**Fabp5 (Fatty acid-binding protein 5) in Mus musculus (entries 1 to 205 of 615)**

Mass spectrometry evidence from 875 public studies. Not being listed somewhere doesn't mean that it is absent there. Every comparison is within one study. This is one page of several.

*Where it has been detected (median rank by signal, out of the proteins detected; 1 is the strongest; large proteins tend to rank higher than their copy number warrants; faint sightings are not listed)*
IMG microglial cells [no. 10 of 7700 (2 studies, 6 to 13)]
cortical thymic epithelial cells [no. 6 of 2900 (1 study)]
Hoxb8-derived macrophages [no. 14 of 5100 (2 studies, 12 to 17)]
lens fiber cells [no. 10 of 2300 (1 study)]
pancreatic cancer organoids [no. 17 of 5100 (1 study)]
paw skin [no. 24 of 6900 (2 studies, 23 to 25)]
N9 microglia [no. 23 of 6300 (1 study)]
macrophages [no. 28 of 5500 (2 studies, 2 to 53)]
peritoneal macrophages [no. 31 of 6800 (1 study)]
gonadal white adipocytes [no. 33 of 7600 (1 study)]
immortalized bone marrow-derived macrophages [no. 28 of 4400 (5 studies, 21 to 440)]
type II pneumocytes [no. 20 of 1600 (1 study)]
BV-2 cells [no. 47 of 6000 (5 studies, 9 to 280)]
stomach [no. 53 of 7700 (3 studies, 36 to 97)]
cultured microglia [no. 55 of 7000 (1 study)]
cancer-associated fibroblasts [no. 54 of 5500 (1 study)]
skin [no. 40 of 2600 (4 studies, 23 to 280)]
NCU10K cells [no. 50 of 3600 (1 study)]
bone marrow-derived macrophages (Mus musculus with Mycobacterium avium) [no. 39 of 2100 (1 study)]
subcutaneous white adipose tissue [no. 69 of 6100 (3 studies, 69 to 130)]
thymus [no. 81 of 7800 (3 studies, 26 to 260)]
pancreatic epithelial cells [no. 70 of 5400 (1 study)]
bone marrow-derived dendritic cells (Mus musculus with Murine coronavirus) [no. 50 of 2600 (1 study)]
epididymal white adipose tissue [no. 76 of 4800 (5 studies, 17 to 590)]
gonadal adipose tissue [no. 89 of 6400 (1 study)]
small cell lung cancer cells [no. 85 of 5700 (1 study)]
pancreatic ductal adenocarcinoma xenograft (Homo sapiens with Mus musculus) [no. 60 of 2800 (1 study)]
spinal cord macrophages [no. 110 of 8400 (1 study)]
bone marrow-derived dendritic cells [no. 63 of 2900 (2 studies, 44 to 82)]
liver sinusoidal endothelial cells [no. 100 of 6500 (1 study)]
saliva [no. 65 of 2700 (1 study)]
skeletal muscle endothelial cells [no. 38 of 810 (1 study)]
visceral adipose tissue [no. 110 of 6300 (2 studies, 81 to 130)]
cortical neurons (Mus musculus with West Nile virus) [no. 96 of 4800 (1 study)]
alveolar macrophages [no. 88 of 4000 (1 study)]
hippocampal neurons [no. 120 of 7300 (2 studies, 90 to 150)]
EpH4 cells [no. 62 of 1800 (1 study)]
heart endothelial cells [no. 44 of 820 (1 study)]
subcutaneous adipose tissue [no. 130 of 6200 (2 studies, 80 to 180)]
embryonic cerebral cortex [no. 140 of 6200 (2 studies, 42 to 240)]
cortical neurons [no. 120 of 4900 (9 studies, middle half 100 to 140)]
preosteoclasts [no. 140 of 5600 (1 study)]
bone marrow-derived macrophages [no. 120 of 3600 (13 studies, middle half 35 to 170)]
lens [no. 110 of 3100 (2 studies, 47 to 170)]
splenic red pulp macrophages [no. 160 of 6400 (1 study)]
neuroblastoma tumor [no. 190 of 8200 (2 studies, 48 to 340)]
primary neurons [no. 160 of 5000 (2 studies, 140 to 170)]
adipose tissue [no. 180 of 6500 (1 study)]
retinal progenitor cells [no. 160 of 4700 (1 study)]
alveolar type 2 cells [no. 150 of 3700 (1 study)]
neocortex [no. 170 of 5100 (1 study)]
fetal liver HSPCs [no. 150 of 3800 (1 study)]
cortico-hippocampal neurons [no. 160 of 3800 (1 study)]
3T3-L1 adipocytes [no. 140 of 3000 (1 study)]
cultured hippocampal neurons [no. 180 of 4400 (1 study)]
oocytes and preimplantation embryos [no. 140 of 2600 (1 study)]
brainstem [no. 190 of 5000 (2 studies, 64 to 320)]
spinal cord [no. 160 of 3300 (6 studies, 68 to 400)]
lung tumor [no. 200 of 5000 (2 studies, 99 to 290)]
germinal vesicle oocytes [no. 170 of 3800 (2 studies, 170 to 180)]
lung endothelial cells [no. 86 of 900 (1 study)]
pericytes [no. 200 of 5000 (1 study)]
immortalized macrophages [no. 170 of 3400 (2 studies, 160 to 190)]
MPC3 cells [no. 150 of 2500 (1 study)]
2-cell embryo [no. 130 of 1800 (2 studies)]
inhibitory forebrain neurons [no. 190 of 3800 (1 study)]
peritoneal exudate cells [no. 220 of 4700 (1 study)]
neural stem cells [no. 190 of 3600 (4 studies, 89 to 640)]
forepaw [no. 190 of 3500 (1 study)]
Hepa 1-6 cells [no. 260 of 6100 (2 studies, 160 to 360)]
spinal cord neural stem cells [no. 240 of 5400 (1 study)]
late 2-cell embryo [no. 240 of 5200 (2 studies, 230 to 240)]
ear dermis [no. 150 of 2000 (1 study)]
lung [no. 240 of 5000 (22 studies, middle half 160 to 350)]
back skin [no. 210 of 3600 (1 study)]
back skin dermis [no. 150 of 1900 (1 study)]
MII oocytes [no. 220 of 3800 (4 studies, 160 to 280)]
metaphase II oocytes [no. 150 of 1600 (1 study)]
hippocampal slice culture [no. 160 of 1800 (1 study)]
forearm bone [no. 300 of 6400 (1 study)]
1-cell embryo [no. 170 of 2000 (2 studies, 160 to 190)]
oocytes [no. 180 of 2000 (6 studies, 73 to 620)]
cortical cultures (Mus musculus with Human alphaherpesvirus 1) [no. 250 of 4100 (1 study)]
hepatocellular carcinoma tumor [no. 130 of 1100 (1 study)]
8-cell embryo [no. 170 of 1900 (4 studies, 130 to 310)]
femur [no. 250 of 3700 (2 studies, 240 to 260)]
ovary [no. 340 of 6900 (2 studies, 330 to 340)]
nucleus pulposus [no. 270 of 4300 (1 study)]
lung fibroblasts [no. 350 of 7100 (1 study)]
ventral tegmental area [no. 240 of 3200 (1 study)]
iKras PDAC cells [no. 300 of 5100 (1 study)]
pelvis [no. 330 of 6100 (1 study)]
NIH-3T3 cells [no. 270 of 4100 (10 studies, middle half 190 to 400)]
tenocytes [no. 340 of 6200 (1 study)]
mammary tumor cells [no. 230 of 2800 (2 studies, 83 to 370)]
spleen [no. 340 of 6100 (13 studies, middle half 300 to 970)]
forebrain excitatory neurons [no. 300 of 4700 (1 study)]
late 1-cell embryo [no. 310 of 5200 (2 studies, 300 to 330)]
cortex [no. 250 of 3400 (4 studies, 180 to 340)]
sciatic nerve [no. 340 of 5500 (6 studies, 250 to 1400)]
hypothalamus [no. 280 of 3900 (9 studies, middle half 240 to 380)]
cortical cultures [no. 240 of 2700 (2 studies, 210 to 260)]
corpus callosum [no. 330 of 5100 (2 studies, 220 to 440)]
liver endothelial cells [no. 300 of 4100 (1 study)]
posterior presomitic mesoderm [no. 410 of 7400 (1 study)]
peripheral nerve [no. 260 of 2900 (1 study)]
4-cell embryo [no. 200 of 1700 (4 studies, 160 to 250)]
astrocytes [no. 400 of 6800 (2 studies, 290 to 510)]
somites [no. 420 of 7500 (1 study)]
spinal cord stem cell cultures [no. 340 of 4900 (1 study)]
cardiac outflow tract [no. 390 of 6200 (1 study)]
blastocyst [no. 330 of 4200 (5 studies, 210 to 1300)]
cortical GFP-negative cells [no. 330 of 3900 (2 studies, 320 to 340)]
AML12 cells [no. 340 of 4100 (3 studies, 260 to 460)]
cerebral cortex [no. 360 of 4500 (15 studies, middle half 220 to 560)]
anterior presomitic mesoderm [no. 460 of 7500 (1 study)]
embryo [no. 410 of 5400 (2 studies, 290 to 520)]
suprachiasmatic nucleus [no. 220 of 1500 (1 study)]
left atrium [no. 410 of 5300 (2 studies, 340 to 470)]
right atrium [no. 420 of 5500 (2 studies, 300 to 540)]
cortical astrocytes [no. 360 of 3900 (2 studies, 260 to 450)]
blood progenitor cells [no. 520 of 8300 (1 study)]
brain [no. 380 of 4400 (45 studies, middle half 230 to 480)]
RAW264.7 cells [no. 350 of 3800 (6 studies, 8 to 1500)]
tear fluid [no. 210 of 1300 (2 studies, 120 to 290)]
head [no. 450 of 5800 (1 study)]
CD8+ T cells [no. 490 of 6500 (14 studies, middle half 380 to 1400)]
brown adipose tissue [no. 380 of 3800 (12 studies, middle half 270 to 460)]
γδT17 cells [no. 480 of 6100 (1 study)]
RAW264.7 cells (Mus musculus with Streptococcus suis) [no. 330 of 2800 (1 study)]
lymph node T cells [no. 520 of 7000 (1 study)]
bone marrow inflammatory monocytes [no. 510 of 6700 (1 study)]
bEnd.3 cells [no. 460 of 5300 (2 studies, 390 to 520)]
gonadal white adipose tissue [no. 200 of 1000 (1 study)]
Neuro-2a cells [no. 460 of 5200 (4 studies, 320 to 800)]
reprogrammed hepatocytes [no. 390 of 3800 (1 study)]
T cells [no. 500 of 6100 (3 studies, 300 to 950)]
C2C12 cells [no. 500 of 6100 (2 studies, 470 to 530)]
neural progenitor cells [no. 310 of 2400 (3 studies, 67 to 400)]
Ba/F3 cells [no. 450 of 4900 (3 studies, 290 to 560)]
hippocampus [no. 410 of 4100 (47 studies, middle half 290 to 660)]
B16 cells [no. 490 of 5600 (1 study)]
calvarial osteoblasts [no. 470 of 4800 (1 study)]
CGR8 cells [no. 520 of 6000 (1 study)]
submandibular gland [no. 420 of 3900 (1 study)]
oral lavage [no. 96 of 200 (1 study)]
calvaria [no. 460 of 4600 (1 study)]
morula [no. 340 of 2400 (4 studies, 170 to 370)]
Purkinje cells [no. 360 of 2600 (1 study)]
LM3 cells [no. 530 of 5800 (1 study)]
embryonic fibroblasts [no. 490 of 4800 (26 studies, middle half 260 to 780)]
lung adenocarcinoma cells [no. 520 of 5500 (1 study)]
primary hepatocytes [no. 500 of 4900 (2 studies, 340 to 650)]
cerebellum [no. 410 of 3400 (11 studies, middle half 330 to 710)]
tail tendon [no. 340 of 2300 (1 study)]
prostate [no. 400 of 3100 (2 studies, 120 to 670)]
ventral mesencephalon [no. 280 of 1500 (1 study)]
NSC-34 cells [no. 580 of 6300 (1 study)]
striatum [no. 500 of 4500 (9 studies, middle half 450 to 720)]
right ventricle [no. 520 of 4800 (4 studies, 400 to 710)]
liver-recruited macrophages [no. 520 of 4600 (1 study)]
thalamus [no. 560 of 5200 (2 studies, 340 to 790)]
T-cell blasts [no. 510 of 4100 (1 study)]
C2C12 myotubes [no. 480 of 3700 (4 studies, 280 to 2600)]
cytotoxic T cells [no. 650 of 6600 (5 studies, 480 to 840)]
mIMCD-3 cells [no. 570 of 5100 (2 studies, 430 to 720)]
C2C12 myoblasts [no. 330 of 1700 (1 study)]
amniotic fluid [no. 190 of 530 (1 study)]
Pfa1 embryonic fibroblasts [no. 360 of 1900 (1 study)]
olfactory bulb [no. 470 of 3200 (2 studies, 460 to 470)]
medial forebrain bundle [no. 320 of 1500 (1 study)]
bronchoalveolar lavage fluid [no. 270 of 1100 (3 studies, 220 to 570)]
hematopoietic progenitor cells [no. 680 of 6600 (1 study)]
cornea [no. 270 of 1000 (2 studies, 240 to 290)]
cardiac endothelial cells [no. 400 of 2100 (1 study)]
left ventricle [no. 590 of 4700 (6 studies, 390 to 1100)]
pulmonary artery smooth muscle cells [no. 410 of 2200 (1 study)]
kidney medullary cells [no. 580 of 4200 (1 study)]
pre-B cells [no. 490 of 3000 (2 studies, 420 to 560)]
Hoxb8-FL cells [no. 460 of 2600 (1 study)]
bone marrow [no. 600 of 4400 (4 studies, 180 to 1300)]
dorsal root ganglion [no. 800 of 7900 (3 studies, 360 to 1400)]
CD4+ T cells [no. 710 of 6100 (9 studies, middle half 370 to 1600)]
frontal cortex [no. 480 of 2800 (2 studies, 450 to 510)]
nucleus accumbens [no. 400 of 1900 (3 studies, 220 to 560)]
preMegE bone marrow progenitors [no. 600 of 4200 (1 study)]
blood plasma (Mus musculus with Candida albicans) [no. 200 of 450 (1 study)]
activated splenocytes [no. 670 of 5000 (1 study)]
urine [no. 340 of 1300 (2 studies, 190 to 490)]
dentate gyrus granule cell layer [no. 580 of 3700 (1 study)]
bone marrow monocytes [no. 610 of 4100 (1 study)]
J774A.1 cells [no. 740 of 5900 (1 study)]
forebrain [no. 670 of 4700 (2 studies, 300 to 1000)]
heart [no. 580 of 3400 (36 studies, middle half 420 to 760)]
caudate putamen [no. 380 of 1500 (1 study)]
cortical projection neurons [no. 380 of 1400 (1 study)]
heart left ventricle [no. 500 of 2500 (8 studies, middle half 450 to 1300)]
induced regulatory T cells [no. 620 of 3800 (1 study)]
Th17 cells [no. 690 of 4600 (2 studies, 400 to 980)]
cornea (Mus musculus with Homo sapiens) [no. 300 of 830 (1 study)]
testis [no. 770 of 5500 (8 studies, middle half 670 to 1200)]
hippocampal CA pyramidal cell layer [no. 640 of 3800 (1 study)]
embryo head [no. 900 of 7400 (1 study)]
mixed forebrain culture [no. 600 of 3300 (1 study)]
pancreas [no. 730 of 4800 (4 studies, 560 to 960)]